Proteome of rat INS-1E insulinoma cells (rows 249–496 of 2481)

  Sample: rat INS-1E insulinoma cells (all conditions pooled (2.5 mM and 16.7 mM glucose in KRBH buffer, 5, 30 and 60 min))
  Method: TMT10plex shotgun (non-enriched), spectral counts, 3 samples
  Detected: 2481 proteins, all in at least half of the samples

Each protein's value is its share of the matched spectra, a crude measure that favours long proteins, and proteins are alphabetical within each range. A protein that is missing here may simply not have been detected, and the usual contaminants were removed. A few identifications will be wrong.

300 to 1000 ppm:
Symbol	Name
Aacs	Acetoacetyl-CoA synthetase
Aars1	Alanine--tRNA ligase, cytoplasmic
Acaa2	3-ketoacyl-CoA thiolase, mitochondrial
Acaca	Acetyl-CoA carboxylase 1
Acadl	Long-chain specific acyl-CoA dehydrogenase, mitochondrial
Acadvl	Very long-chain specific acyl-CoA dehydrogenase, mitochondrial
Aco1	Cytoplasmic aconitate hydratase
Acsl1	Long-chain-fatty-acid--CoA ligase 1
Actn1	Alpha-actinin-1
Actr3	Actin-related protein 3
Aimp1	Aminoacyl tRNA synthetase complex-interacting multifunctional protein 1
Akr1b1	Aldo-keto reductase family 1 member B1
Aldh3a2	Aldehyde dehydrogenase family 3 member A2
Aldh7a1	Alpha-aminoadipic semialdehyde dehydrogenase
Ampd2	AMP deaminase 2
Anp32b	Acidic leucine-rich nuclear phosphoprotein 32 family member B
Anxa11	Annexin
Anxa4	Annexin A4
Anxa5	Annexin A5
Ap3d1	AP-3 complex subunit delta-1
Api5	Apoptosis inhibitor 5
Arg1	Arginase-1
Arhgap1	Rho GTPase activating protein 1
Arpc2	Actin-related protein 2/3 complex subunit 2
Asns	Asparagine synthetase [glutamine-hydrolyzing]
Atic	Bifunctional purine biosynthesis protein ATIC
Atp1b1	Sodium/potassium-transporting ATPase subunit beta-1
Atp2a3	Sarcoplasmic/endoplasmic reticulum calcium ATPase 3
Atp5pb	ATP synthase peripheral stalk subunit b, mitochondrial
Atp5po	ATP synthase peripheral stalk subunit OSCP, mitochondrial
Atp6v1b2	V-type proton ATPase subunit B, brain isoform
Atp6v1e1	V-type proton ATPase subunit E 1
Atxn10	Ataxin-10
Atxn2l	Ataxin 2-like
Baz1b	Tyrosine-protein kinase BAZ1B
Cad	Multifunctional protein CAD
Camk2b	Calcium/calmodulin-dependent protein kinase type II subunit beta
Caprin1	Caprin-1
Capzb	F-actin-capping protein subunit beta
Cdc5l	Cell division cycle 5-like protein
Chd4	Chromodomain-helicase-DNA-binding protein 4
Ckap4	Cytoskeleton-associated protein 4
Ckmt1	Creatine kinase U-type, mitochondrial
Clic1	Chloride intracellular channel protein 1
Cltb	Clathrin light chain B
Cndp2	Cytosolic non-specific dipeptidase
Comt	Catechol O-methyltransferase
Copg1	Coatomer subunit gamma-1
Cox4i1	Cytochrome c oxidase subunit 4 isoform 1, mitochondrial
Cpd	Carboxypeptidase D
Crmp1	Dihydropyrimidinase-related protein 1
Csde1	Cold shock domain-containing protein E1
Csnk2a1	Casein kinase II subunit alpha
Ctnna1	Catenin alpha-1
Cttn	Src substrate cortactin
Dbn1	Drebrin
Dcx	Neuronal migration protein doublecortin
Ddb1	DNA damage-binding protein 1
Ddc	Aromatic-L-amino-acid decarboxylase
Ddost	Dolichyl-diphosphooligosaccharide--protein glycosyltransferase 48 kDa subunit
Ddx39b	Spliceosome RNA helicase Ddx39b
Ddx6	Probable ATP-dependent RNA helicase DDX6
Dhx15	RNA helicase
Dhx9	ATP-dependent RNA helicase A
Dnm2	Dynamin-2
Dpysl5	Dihydropyrimidinase-related protein 5
Dst	Dystonin
Dstn	Destrin
Ecpas	Ecm29 proteasome adaptor and scaffold
Eef1b2	Elongation factor 1-beta
Eftud2	116 kDa U5 small nuclear ribonucleoprotein component
Eif2s1	Eukaryotic translation initiation factor 2 subunit 1
Eif2s2	Eukaryotic translation initiation factor 2 subunit 2
Eif2s3	Eukaryotic translation initiation factor 2 subunit 3, X-linked
Eif3b	Eukaryotic translation initiation factor 3 subunit B
Eif4b	Eukaryotic translation initiation factor 4B
Eif5b	Eukaryotic translation initiation factor 5B
Elavl1	ELAV-like protein 1
Enpp2	Autotaxin
ENSRNOG00000070921	SEC24 homolog D, COPII coat complex component
Erap1	Endoplasmic reticulum aminopeptidase 1
Etfa	Electron transfer flavoprotein subunit alpha, mitochondrial
Etfb	Electron transfer flavoprotein subunit beta
Ezr	Ezrin
Fdps	Farnesyl pyrophosphate synthase
Fus	RNA-binding protein FUS
Gaa	Lysosomal alpha-glucosidase
Ganab	Glucosidase II alpha subunit
Gls	Glutaminase kidney isoform, mitochondrial
Gnai2	Guanine nucleotide-binding protein G(i) subunit alpha-2
Gnao1	Guanine nucleotide-binding protein G(o) subunit alpha
Gnb2	Guanine nucleotide-binding protein G(I)/G(S)/G(T) subunit beta-2
Grpel1	GrpE protein homolog 1, mitochondrial
Gsn	Gelsolin
Gspt1	G1 to S phase transition 1
Gstz1	Maleylacetoacetate isomerase
Gtf2i	General transcription factor II-I
Hars1	Histidine--tRNA ligase, cytoplasmic
Hmgb1	High mobility group protein B1
Hnrnpa1	Heterogeneous nuclear ribonucleoprotein A1
Hnrnpf	Heterogeneous nuclear ribonucleoprotein F
Hnrnph1	Heterogeneous nuclear ribonucleoprotein H
Hnrnpl	Heterogeneous nuclear ribonucleoprotein L
Hp1bp3	Heterochromatin protein 1-binding protein 3
Iars1	Isoleucine--tRNA ligase, cytoplasmic
Idh1	Isocitrate dehydrogenase [NADP] cytoplasmic
Idh3a	Isocitrate dehydrogenase [NAD] subunit alpha, mitochondrial
Ins1	Insulin-1
Ipo5	Importin 5
Ivd	Isovaleryl-CoA dehydrogenase, mitochondrial
Kars1	Lysine--tRNA ligase
Khdrbs1	KH domain-containing, RNA-binding, signal transduction-associated protein 1
Klc1	Kinesin light chain 1
Lasp1	LIM and SH3 domain protein 1
Lman1	Protein ERGIC-53
Lman2	Lman2 protein
Manf	Mesencephalic astrocyte-derived neurotrophic factor
Mapk3	Mitogen-activated protein kinase 3
Mapre3	Microtubule-associated protein RP/EB family member 3
Mapt	Microtubule-associated protein tau
Mars1	Methionine--tRNA ligase, cytoplasmic
Matr3	Matrin-3
Mcm2	DNA replication licensing factor MCM2
Mcm3	DNA replication licensing factor MCM3
Mcm5	DNA replication licensing factor MCM5
Mcm7	DNA replication licensing factor MCM7
Mia3	MIA SH3 domain ER export factor 3
Msh6	DNA mismatch repair protein
Mthfd1	C-1-tetrahydrofolate synthase, cytoplasmic
Mvp	Major vault protein
Myl6	Myosin light polypeptide 6
Mylk	Myosin light chain kinase, smooth muscle
Nasp	Nuclear autoantigenic sperm protein
Nherf1	Na(+)/H(+) exchange regulatory cofactor NHE-RF1
Nploc4	Nuclear protein localization protein 4 homolog
Nsfl1c	NSFL1 cofactor p47
Numa1	Nuclear mitotic apparatus protein 1
Pbld	Phenazine biosynthesis-like domain-containing protein
Pc	Pyruvate carboxylase, mitochondrial
Pdcd6ip	Programmed cell death 6-interacting protein
Pdhb	Pyruvate dehydrogenase E1 component subunit beta, mitochondrial
Pdxk	Pyridoxal kinase
Pebp1	Phosphatidylethanolamine-binding protein 1
Pfas	Phosphoribosylformylglycinamidine synthase
Por	NADPH--cytochrome P450 reductase
Ppa1	inorganic diphosphatase
Ppib	Peptidyl-prolyl cis-trans isomerase B
Ppp2r1a	Protein phosphatase 2 scaffold subunit A alpha
Prdx2	Peroxiredoxin-2
Prdx5	Peroxiredoxin-5, mitochondrial
Prep	Prolyl endopeptidase
Prkcsh	Glucosidase 2 subunit beta
pRM10	Heterogeneous nuclear ribonucleoprotein A/B
Prmt1	Protein arginine N-methyltransferase 1
Prpf19	Pre-mRNA-processing factor 19
Prpf8	Pre-mRNA-processing-splicing factor 8
Psma3	Proteasome subunit alpha type-3
Psma4	Proteasome subunit alpha type-4
Psma5	Proteasome subunit alpha type-5
Psma6	Proteasome subunit alpha type-6
Psma7	Proteasome subunit alpha type-7
Psmb1	Proteasome subunit beta type-1
Psmc5	26S proteasome regulatory subunit 8
Psmc6	26S proteasome regulatory subunit 10B
Psmd13	26S proteasome non-ATPase regulatory subunit 13
Ptges3	Prostaglandin E synthase 3
Pygb	Glycogen phosphorylase, brain form
Q5U2Q3	Ester hydrolase C11orf54 homolog
Q6P769	Nucleosome assembly protein 1-like 1
Qdpr	Dihydropteridine reductase
Rab11b	Ras-related protein Rab-11B
Rab14	Ras-related protein Rab-14
Rab5c	small monomeric GTPase
Rac1	Ras-related C3 botulinum toxin substrate 1
Rack1	Small ribosomal subunit protein RACK1
Raly	RALY heterogeneous nuclear ribonucleoprotein
Ran	GTP-binding nuclear protein Ran
Ranbp2	E3 SUMO-protein ligase RanBP2
Rars1	Arginine--tRNA ligase, cytoplasmic
Rbbp7	Histone-binding protein RBBP7
Rbm14	RNA-binding protein 14
rCG_56483	S-adenosylmethionine synthase
Rcn1	Reticulocalbin-1
Rnh1	Ribonuclease inhibitor
Rnpep	Aminopeptidase B
Rpl10	Large ribosomal subunit protein uL16
Rpl10a	Large ribosomal subunit protein uL1
Rpl11	Large ribosomal subunit protein uL5
Rpl12	Large ribosomal subunit protein uL11
Rpl13	Large ribosomal subunit protein eL13
Rpl14	Large ribosomal subunit protein eL14
Rpl18	Large ribosomal subunit protein eL18
Rpl27	Large ribosomal subunit protein eL27
Rpl29	Large ribosomal subunit protein eL29
Rpl6	Large ribosomal subunit protein eL6
Rplp2	Large ribosomal subunit protein P2
Rpn2	Dolichyl-diphosphooligosaccharide--protein glycosyltransferase subunit 2
Rps14	Small ribosomal subunit protein uS11
Rps15a	Small ribosomal subunit protein uS8
Rps16	Small ribosomal subunit protein uS9
Rps18	Small ribosomal subunit protein uS13
Rps27a	Ubiquitin-ribosomal protein eS31 fusion protein
Rps6	Small ribosomal subunit protein eS6
Rps9	Small ribosomal subunit protein uS4
Ruvbl1	RuvB-like 1
Sart3	Spliceosome associated factor 3, U4/U6 recycling protein
Scfd1	Sec1 family domain-containing protein 1
Sec22b	Vesicle-trafficking protein SEC22b
Sec31a	Protein transport protein Sec31A
Septin9	Septin-9
Serbp1	SERPINE1 mRNA-binding protein 1
Sf3b2	Splicing factor 3b, subunit 2 (Predicted), isoform CRA_a
Slc25a4	ADP/ATP translocase 1
Slc7a2	Cationic amino acid transporter 2
Smc1a	Structural maintenance of chromosomes protein 1A
Smc3	Structural maintenance of chromosomes protein 3
Snrnp70	U1 small nuclear ribonucleoprotein 70 kDa
Snx2	Sorting nexin-2
Snx5	Sorting nexin-5
Srp54	Signal recognition particle subunit SRP54
Srsf1	Serine/arginine-rich splicing factor 1
Ssb	Lupus La protein homolog
Stat1	Signal transducer and activator of transcription 1
Stat3	Signal transducer and activator of transcription 3
Suclg2	Succinate--CoA ligase
Syncrip	Heterogeneous nuclear ribonucleoprotein Q
Taldo1	Transaldolase
Tars1	Threonine--tRNA ligase 1, cytoplasmic
Thop1	Thimet oligopeptidase
Tomm70	Mitochondrial import receptor subunit TOM70
Top1	DNA topoisomerase 1
Tpd52l2	Tumor protein D54
Tpm3	Tropomyosin alpha-3 chain
Txn	Thioredoxin
Txnrd1	Thioredoxin reductase 1, cytoplasmic
Ubap2l	Ubiquitin associated protein 2-like
Ubqln2	Ubiquilin 2
Umps	Uridine 5'-monophosphate synthase
Upf1	Regulator of nonsense transcripts 1
Uqcrc2	Cytochrome b-c1 complex subunit 2, mitochondrial
Usp5	Ubiquitin carboxyl-terminal hydrolase
Vapb	Vesicle-associated membrane protein-associated protein B
Vat1	Synaptic vesicle membrane protein VAT-1 homolog
Vdac2	Non-selective voltage-gated ion channel VDAC2
Vil1	Villin-1
Vps35	Vacuolar protein sorting-associated protein 35
Xpo1	Exportin-1
Ywhaq	14-3-3 protein theta